== Pseudomonas aeruginosa PA14 proteome at 3 hours versus 1 hour of growth in liquid culture (1 to 210 of 840) ==

Pseudomonas aeruginosa PA14 cultures were sampled at 1 hour and 3 hours of growth, which covers early exponential growth. Whole-cell proteins were compared between the two time points. The work belongs to a study of how tRNA modifications and the enzymes that make them are timed relative to gene expression across the growth cycle.

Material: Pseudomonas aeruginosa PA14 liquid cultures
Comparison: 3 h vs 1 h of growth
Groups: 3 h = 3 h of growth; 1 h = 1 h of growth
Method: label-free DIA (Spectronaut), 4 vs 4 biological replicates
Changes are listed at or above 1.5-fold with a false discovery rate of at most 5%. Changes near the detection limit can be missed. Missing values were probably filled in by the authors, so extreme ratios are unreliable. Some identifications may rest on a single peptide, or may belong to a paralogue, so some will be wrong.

Of 3779 proteins tested, 401 were higher and 439 lower in “3 h” than in “1 h”.

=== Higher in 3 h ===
{"id": "PA14_72710", "name": "Putative amino acid transporter", "factor": "9.1×"}
{"id": "PA14_09610", "name": "Metallo-beta-lactamase domain-containing protein", "factor": "9×"}
{"id": "PA14_71890", "name": "", "factor": "8.3×"}
{"id": "PA14_49080", "name": "", "factor": "6.8×"}
{"id": "PA14_03830", "name": "", "factor": "6.6×"}
{"id": "PA14_45950", "name": "", "factor": "5.2×"}
{"id": "PA14_51430", "name": "", "factor": "5.1×"}
{"id": "PA14_34930", "name": "Putative phycobiliprotein", "factor": "4.8×"}
{"id": "PA14_00590", "name": "Putative lipoprotein", "factor": "4.8×"}
{"id": "PA14_00570", "name": "Curli production assembly/transport component CsgG", "factor": "4.7×"}
{"id": "PA14_52640", "name": "Topoisomerase II", "factor": "4.5×"}
{"id": "PA14_14810", "name": "Fe-S assembly protein IscX", "factor": "4.3×"}
{"id": "PA14_42460", "name": "", "factor": "4.1×"}
{"id": "PA14_16140", "name": "DUF2170 family protein", "factor": "4.1×"}
{"id": "PA14_51360", "name": "", "factor": "3.7×"}
{"id": "PA14_50510", "name": "DUF2288 domain-containing protein", "factor": "3.7×"}
{"id": "PA14_70040", "name": "", "factor": "3.5×"}
{"id": "PA14_25270", "name": "", "factor": "3.5×"}
{"id": "PA14_52490", "name": "Phage neck terminator protein gp12-like domain-containing protein", "factor": "3.5×"}
{"id": "PA14_09660", "name": "Putative AMP-binding enzyme", "factor": "3.4×"}
{"id": "PA14_42270", "name": "", "factor": "3.4×"}
{"id": "PA14_02730", "name": "Putative dihydrodipicolinate synthetase", "factor": "3.4×"}
{"id": "PA14_29850", "name": "", "factor": "3.3×"}
{"id": "PA14_04710", "name": "Lipoprotein", "factor": "3.3×"}
{"id": "PA14_56090", "name": "Transmembrane protein", "factor": "3.2×"}
{"id": "PA14_17110", "name": "", "factor": "3.1×"}
{"id": "PA14_44490", "name": "", "factor": "3.1×"}
{"id": "PA14_12550", "name": "Globin domain-containing protein", "factor": "3.1×"}
{"id": "speD", "name": "S-adenosylmethionine decarboxylase proenzyme", "factor": "3.1×"}
{"id": "PA14_46900", "name": "Sn-glycerol-3-phosphate transporter", "factor": "3×"}
{"id": "PA14_02020", "name": "Putative outer membrane porin", "factor": "3×"}
{"id": "PA14_43130", "name": "Putative aminotransferase", "factor": "3×"}
{"id": "smpB", "name": "SsrA-binding protein", "factor": "3×"}
{"id": "PA14_03610", "name": "", "factor": "3×"}
{"id": "PA14_13240", "name": "", "factor": "3×"}
{"id": "tyrS", "name": "Tyrosine--tRNA ligase", "factor": "3×"}
{"id": "rpmE", "name": "Large ribosomal subunit protein bL31", "factor": "2.9×"}
{"id": "PA14_58515", "name": "Putative allophanate hydrolase subunit 2", "factor": "2.8×"}
{"id": "PA14_35300", "name": "Gluconate 2-dehydrogenase subunit 3 family protein", "factor": "2.7×"}
{"id": "PA14_17980", "name": "", "factor": "2.7×"}
{"id": "PA14_67990", "name": "", "factor": "2.7×"}
{"id": "PA14_39500", "name": "DUF4354 family protein", "factor": "2.7×"}
{"id": "PA14_43920", "name": "", "factor": "2.7×"}
{"id": "PA14_05690", "name": "", "factor": "2.7×"}
{"id": "xseB", "name": "Exodeoxyribonuclease 7 small subunit", "factor": "2.7×"}
{"id": "PA14_72650", "name": "Putative transcriptional regulator", "factor": "2.6×"}
{"id": "PA14_61150", "name": "Putative oxidoreductase", "factor": "2.6×"}
{"id": "tsaC", "name": "Threonylcarbamoyl-AMP synthase", "factor": "2.6×"}
{"id": "rlpA", "name": "Endolytic peptidoglycan transglycosylase RlpA", "factor": "2.6×"}
{"id": "lgt", "name": "Phosphatidylglycerol--prolipoprotein diacylglyceryl transferase", "factor": "2.6×"}
{"id": "potA", "name": "Spermidine/putrescine import ATP-binding protein PotA", "factor": "2.6×"}
{"id": "PA14_44470", "name": "", "factor": "2.5×"}
{"id": "PA14_51350", "name": "", "factor": "2.5×"}
{"id": "PA14_51420", "name": "", "factor": "2.5×"}
{"id": "PA14_68080", "name": "Putative amino acid ABC transporter, permease protein", "factor": "2.5×"}
{"id": "PA14_26090", "name": "Putative hydrolase", "factor": "2.4×"}
{"id": "PA14_17930", "name": "", "factor": "2.4×"}
{"id": "PA14_05130", "name": "Putative YGGT family protein", "factor": "2.4×"}
{"id": "PA14_42360", "name": "", "factor": "2.4×"}
{"id": "rplQ", "name": "Large ribosomal subunit protein bL17", "factor": "2.4×"}
{"id": "PA14_51410", "name": "", "factor": "2.4×"}
{"id": "PA14_46680", "name": "", "factor": "2.4×"}
{"id": "PA14_19470", "name": "", "factor": "2.4×"}
{"id": "PA14_37070", "name": "Putative phosphoadenosine phosphosulfate sulfotransferase", "factor": "2.4×"}
{"id": "PA14_23700", "name": "Transcriptional regulator, LysR family", "factor": "2.4×"}
{"id": "PA14_72660", "name": "Putative amidase", "factor": "2.4×"}
{"id": "ruvA", "name": "Holliday junction branch migration complex subunit RuvA", "factor": "2.4×"}
{"id": "PA14_29690", "name": "Patatin-like phospholipase family protein", "factor": "2.3×"}
{"id": "PA14_47210", "name": "", "factor": "2.3×"}
{"id": "PA14_49390", "name": "", "factor": "2.3×"}
{"id": "PA14_19230", "name": "", "factor": "2.3×"}
{"id": "PA14_27920", "name": "", "factor": "2.3×"}
{"id": "PA14_50360", "name": "", "factor": "2.3×"}
{"id": "PA14_63605", "name": "", "factor": "2.3×"}
{"id": "PA14_23410", "name": "", "factor": "2.3×"}
{"id": "PA14_14370", "name": "Putative ABC-transporter ATP-binding component", "factor": "2.3×"}
{"id": "PA14_51570", "name": "Uncharacterized protein", "factor": "2.3×"}
{"id": "PA14_64640", "name": "Putative transcriptional regulator, TetR family", "factor": "2.3×"}
{"id": "PA14_42610", "name": "", "factor": "2.3×"}
{"id": "PA14_09850", "name": "", "factor": "2.3×"}
{"id": "rlmF", "name": "Ribosomal RNA large subunit methyltransferase F", "factor": "2.3×"}
{"id": "atpB", "name": "ATP synthase subunit a", "factor": "2.3×"}
{"id": "PA14_09960", "name": "Putative transcriptional regulator", "factor": "2.3×"}
{"id": "PA14_20820", "name": "diguanylate cyclase", "factor": "2.3×"}
{"id": "PA14_68560", "name": "", "factor": "2.3×"}
{"id": "PA14_63100", "name": "D-lactate dehydrogenase (cytochrome)", "factor": "2.2×"}
{"id": "PA14_32140", "name": "", "factor": "2.2×"}
{"id": "PA14_55960", "name": "", "factor": "2.2×"}
{"id": "PA14_42320", "name": "", "factor": "2.2×"}
{"id": "PA14_50180", "name": "", "factor": "2.2×"}
{"id": "PA14_72340", "name": "", "factor": "2.2×"}
{"id": "PA14_18010", "name": "", "factor": "2.2×"}
{"id": "PA14_13560", "name": "Putative fusaric acid resistance protein", "factor": "2.2×"}
{"id": "PA14_54040", "name": "Probable amino acid permease", "factor": "2.1×"}
{"id": "PA14_04680", "name": "Putative phosphate acyltransferase", "factor": "2.1×"}
{"id": "PA14_50130", "name": "", "factor": "2.1×"}
{"id": "PA14_11960", "name": "Phosphatidic acid phosphatase type 2/haloperoxidase domain-containing protein", "factor": "2.1×"}
{"id": "PA14_00680", "name": "Putative transcriptional regulator, LysR family", "factor": "2.1×"}
{"id": "lldD", "name": "L-lactate dehydrogenase", "factor": "2.1×"}
{"id": "PA14_07110", "name": "Putative transcriptional regulator, ArsR family", "factor": "2.1×"}
{"id": "PA14_67860", "name": "Putative ABC-type amino acid transporter", "factor": "2.1×"}
{"id": "PA14_52330", "name": "Uncharacterized protein", "factor": "2.1×"}
{"id": "PA14_34250", "name": "Putative glycerophosphoryl diester phosphodiesterase", "factor": "2.1×"}
{"id": "fbp", "name": "Fructose-1,6-bisphosphatase class 1", "factor": "2.1×"}
{"id": "mutS", "name": "DNA mismatch repair protein MutS", "factor": "2.1×"}

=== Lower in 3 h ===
{"gene_or_accession": "PA14_19590", "name": "", "factor": "60×"}
{"gene_or_accession": "PA14_55500", "name": "", "factor": "44×"}
{"gene_or_accession": "PA14_28490", "name": "Putative membrane protein", "factor": "18×"}
{"gene_or_accession": "PA14_62690", "name": "Osmotically-inducible protein Y", "factor": "12×"}
{"gene_or_accession": "PA14_00710", "name": "", "factor": "10×"}
{"gene_or_accession": "PA14_19490", "name": "", "factor": "8.8×"}
{"gene_or_accession": "PA14_48010", "name": "2,5-dioxovalerate dehydrogenase", "factor": "8.4×"}
{"gene_or_accession": "PA14_21510", "name": "3-isopropylmalate dehydratase", "factor": "7.9×"}
{"gene_or_accession": "PA14_62330", "name": "", "factor": "7.1×"}
{"gene_or_accession": "PA14_27720", "name": "Uncharacterized protein", "factor": "7.1×"}
{"gene_or_accession": "phzB2", "name": "Phenazine biosynthesis protein PhzB 2", "factor": "6.5×"}
{"gene_or_accession": "PA14_11140", "name": "Putative nonribosomal peptide synthetase", "factor": "6.4×"}
{"gene_or_accession": "PA14_20770", "name": "STAS-domain containing protein PA14_20770", "factor": "6.4×"}
{"gene_or_accession": "PA14_21830", "name": "DUF1232 domain-containing protein", "factor": "5.8×"}
{"gene_or_accession": "PA14_66880", "name": "", "factor": "5.7×"}
{"gene_or_accession": "PA14_34460", "name": "Putative alkylhydroperoxidase", "factor": "5.6×"}
{"gene_or_accession": "PA14_02230", "name": "", "factor": "5.5×"}
{"gene_or_accession": "PA14_56670", "name": "Transcriptional regulator HTH-type FeoC domain-containing protein", "factor": "5.2×"}
{"gene_or_accession": "PA14_16260", "name": "Putative oxidoreductase, FAD/FMN-binding", "factor": "5×"}
{"gene_or_accession": "PA14_71850", "name": "cyclic-guanylate-specific phosphodiesterase", "factor": "5×"}
{"gene_or_accession": "PA14_34870", "name": "", "factor": "4.9×"}
{"gene_or_accession": "PA14_09470", "name": "", "factor": "4.8×"}
{"gene_or_accession": "PA14_06000", "name": "", "factor": "4.7×"}
{"gene_or_accession": "PA14_26620", "name": "Translation initiation factor 2", "factor": "4.6×"}
{"gene_or_accession": "PA14_47120", "name": "Carboxypeptidase regulatory-like domain-containing protein", "factor": "4.6×"}
{"gene_or_accession": "PA14_40260", "name": "Bacterial Ig domain-containing protein", "factor": "4.6×"}
{"gene_or_accession": "PA14_34490", "name": "Putative acyl-CoA dehydrogenase", "factor": "4.6×"}
{"gene_or_accession": "PA14_54640", "name": "Probable enoyl-CoA hydratase/isomerase", "factor": "4.6×"}
{"gene_or_accession": "PA14_09500", "name": "", "factor": "4.6×"}
{"gene_or_accession": "PA14_01490", "name": "Putative hemolysin", "factor": "4.5×"}
{"gene_or_accession": "PA14_46890", "name": "Putative short-chain dehydrogenase", "factor": "4.3×"}
{"gene_or_accession": "PA14_26780", "name": "DUF2897 family protein", "factor": "4.3×"}
{"gene_or_accession": "PA14_06830", "name": "", "factor": "4.3×"}
{"gene_or_accession": "PA14_35500", "name": "", "factor": "4.3×"}
{"gene_or_accession": "PA14_28050", "name": "Putative methyl-accepting chemotaxis protein", "factor": "4.2×"}
{"gene_or_accession": "PA14_55580", "name": "", "factor": "4.2×"}
{"gene_or_accession": "PA14_00800", "name": "Putative nucleic-acid-binding protein", "factor": "4.2×"}
{"gene_or_accession": "PA14_56590", "name": "Putative universal stress protein", "factor": "4.2×"}
{"gene_or_accession": "PA14_03090", "name": "Putative CBS domain", "factor": "4.2×"}
{"gene_or_accession": "PA14_16010", "name": "Putative ong-chain acyl-CoA thioester hydrolase", "factor": "4.1×"}
{"gene_or_accession": "PA14_34500", "name": "Putative ATP-binding component of ABC transporter", "factor": "4×"}
{"gene_or_accession": "PA14_29150", "name": "CENP-V/GFA domain-containing protein", "factor": "4×"}
{"gene_or_accession": "PA14_02270", "name": "Putative chemotaxis transducer", "factor": "4×"}
{"gene_or_accession": "PA14_48560", "name": "Phytanoyl-CoA dioxygenase family protein", "factor": "3.9×"}
{"gene_or_accession": "PA14_09530", "name": "", "factor": "3.9×"}
{"gene_or_accession": "PA14_38630", "name": "", "factor": "3.9×"}
{"gene_or_accession": "PA14_04010", "name": "Transcriptional regulator", "factor": "3.9×"}
{"gene_or_accession": "PA14_71630", "name": "", "factor": "3.9×"}
{"gene_or_accession": "PA14_51070", "name": "", "factor": "3.9×"}
{"gene_or_accession": "PA14_21220", "name": "UspA domain-containing protein", "factor": "3.9×"}
{"gene_or_accession": "PA14_09370", "name": "Putative membrane protein", "factor": "3.9×"}
{"gene_or_accession": "PA14_43290", "name": "Putative lipoprotein", "factor": "3.9×"}
{"gene_or_accession": "PA14_24740", "name": "Uncharacterized protein", "factor": "3.9×"}
{"gene_or_accession": "hutU", "name": "Urocanate hydratase", "factor": "3.8×"}
{"gene_or_accession": "PA14_09220", "name": "", "factor": "3.8×"}
{"gene_or_accession": "PA14_37560", "name": "", "factor": "3.8×"}
{"gene_or_accession": "PA14_04300", "name": "DUF1508 domain-containing protein", "factor": "3.8×"}
{"gene_or_accession": "PA14_46150", "name": "Putative hydrolase", "factor": "3.7×"}
{"gene_or_accession": "PA14_07680", "name": "", "factor": "3.7×"}
{"gene_or_accession": "PA14_72260", "name": "Putative acetyltransferase", "factor": "3.7×"}
{"gene_or_accession": "PA14_03870", "name": "", "factor": "3.7×"}
{"gene_or_accession": "PA14_31530", "name": "Putative acyl-CoA thiolase", "factor": "3.7×"}
{"gene_or_accession": "PA14_04650", "name": "", "factor": "3.7×"}
{"gene_or_accession": "PA14_13000", "name": "Probable transcriptional regulator", "factor": "3.7×"}
{"gene_or_accession": "PA14_44060", "name": "", "factor": "3.7×"}
{"gene_or_accession": "PA14_05020", "name": "Uncharacterized protein", "factor": "3.6×"}
{"gene_or_accession": "PA14_54000", "name": "", "factor": "3.6×"}
{"gene_or_accession": "PA14_38660", "name": "", "factor": "3.5×"}
{"gene_or_accession": "hfq", "name": "RNA-binding protein Hfq", "factor": "3.5×"}
{"gene_or_accession": "PA14_09420", "name": "", "factor": "3.5×"}
{"gene_or_accession": "mscL", "name": "Large-conductance mechanosensitive channel", "factor": "3.5×"}
{"gene_or_accession": "PA14_40560", "name": "DUF3509 domain-containing protein", "factor": "3.5×"}
{"gene_or_accession": "PA14_54620", "name": "methylmalonate-semialdehyde dehydrogenase (CoA acylating)", "factor": "3.4×"}
{"gene_or_accession": "PA14_36450", "name": "NAD-dependent epimerase", "factor": "3.4×"}
{"gene_or_accession": "PA14_09350", "name": "", "factor": "3.4×"}
{"gene_or_accession": "PA14_05060", "name": "DUF4426 domain-containing protein", "factor": "3.3×"}
{"gene_or_accession": "PA14_23720", "name": "Putative translation initiation inhibitor", "factor": "3.3×"}
{"gene_or_accession": "PA14_34840", "name": "Putative non-ribosomal peptide synthetase", "factor": "3.2×"}
{"gene_or_accession": "PA14_19870", "name": "", "factor": "3.2×"}
{"gene_or_accession": "PA14_53430", "name": "", "factor": "3.2×"}
{"gene_or_accession": "PA14_64480", "name": "", "factor": "3.2×"}
{"gene_or_accession": "PA14_68400", "name": "", "factor": "3.2×"}
{"gene_or_accession": "PA14_37745", "name": "Probable carbamoyl transferase", "factor": "3.2×"}
{"gene_or_accession": "PA14_48590", "name": "Methyltransferase domain-containing protein", "factor": "3.2×"}
{"gene_or_accession": "PA14_16630", "name": "Putative outer membrane protein, OmpA", "factor": "3.2×"}
{"gene_or_accession": "PA14_18800", "name": "Putative heavy metal binding protein", "factor": "3.2×"}
{"gene_or_accession": "hmgA", "name": "Homogentisate 1,2-dioxygenase", "factor": "3.1×"}
{"gene_or_accession": "PA14_54660", "name": "3-hydroxyisobutyryl-CoA hydrolase", "factor": "3.1×"}
{"gene_or_accession": "PA14_54630", "name": "Cyclohexane-1-carbonyl-CoA dehydrogenase", "factor": "3.1×"}
{"gene_or_accession": "PA14_20590", "name": "", "factor": "3.1×"}
{"gene_or_accession": "PA14_25040", "name": "Universal stress protein", "factor": "3.1×"}
{"gene_or_accession": "PA14_09540", "name": "", "factor": "3.1×"}
{"gene_or_accession": "PA14_07650", "name": "", "factor": "3×"}
{"gene_or_accession": "PA14_11910", "name": "MaoC-like domain-containing protein", "factor": "3×"}
{"gene_or_accession": "PA14_35530", "name": "", "factor": "3×"}
{"gene_or_accession": "PA14_43870", "name": "Biotin protein ligase C-terminal domain-containing protein", "factor": "3×"}
{"gene_or_accession": "PA14_29230", "name": "Putative hydrolase", "factor": "3×"}
{"gene_or_accession": "PA14_35490", "name": "", "factor": "3×"}
{"gene_or_accession": "PA14_41980", "name": "Lipoprotein", "factor": "2.9×"}
{"gene_or_accession": "PA14_18120", "name": "", "factor": "2.9×"}
{"gene_or_accession": "PA14_53840", "name": "DUF3509 domain-containing protein", "factor": "2.9×"}
{"gene_or_accession": "PA14_29180", "name": "Putative transcriptional regulator, AraC family", "factor": "2.9×"}
{"gene_or_accession": "PA14_51680", "name": "", "factor": "2.9×"}
{"gene_or_accession": "PA14_58030", "name": "", "factor": "2.8×"}
{"gene_or_accession": "PA14_19370", "name": "", "factor": "2.8×"}

Proteins tied to secondary metabolism are lower at 3 hours than at 1 hour, including the phenazine enzyme PhzB2, a putative nonribosomal peptide synthetase and, modestly, the pyochelin synthase PchD. This may reflect stationary-phase proteins still present shortly after inoculation. The queuosine tRNA-modifying enzyme Tgt is slightly higher at 3 hours.